# Chlordecone (5 µM, 48 h) versus vehicle in differentiated human HepaRG cells

Differentiated HepaRG cells, a human hepatocyte-like line, were exposed for 48 h to 5 µM of the organochlorine insecticide chlordecone or to DMSO vehicle alone. This is the latest time point of a kinetic study of chlordecone effects on liver cells.

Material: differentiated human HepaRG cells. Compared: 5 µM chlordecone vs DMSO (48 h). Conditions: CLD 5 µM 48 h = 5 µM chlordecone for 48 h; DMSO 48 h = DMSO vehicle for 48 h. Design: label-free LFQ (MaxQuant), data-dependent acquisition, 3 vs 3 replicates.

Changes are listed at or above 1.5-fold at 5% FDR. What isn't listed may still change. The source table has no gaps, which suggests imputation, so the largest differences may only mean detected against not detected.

Of 2391 proteins tested, 1 was higher and 4 lower in “CLD 5 µM 48 h” than in “DMSO 48 h”.

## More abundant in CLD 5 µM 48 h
CYP51A1 (Lanosterol 14-alpha demethylase): 1.6x, 3/3 agree.

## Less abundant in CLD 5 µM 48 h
SEPTIN7 (Septin-7): 3.9x, 3/3 agree; SEPTIN9 (Septin-9): 3.4x, 3/3 agree; SEPTIN2 (Septin-2): 2.7x, 3/3 agree; SEPTIN11 (Septin-11): 2.4x, 3/3 agree.

The four septins SEPTIN2, SEPTIN7, SEPTIN9 and SEPTIN11 decrease between about 2.4- and 3.9-fold. Septins form GTP-dependent cytoskeletal filaments involved in cell shape and division. CYP51A1 of the cholesterol synthesis pathway increases.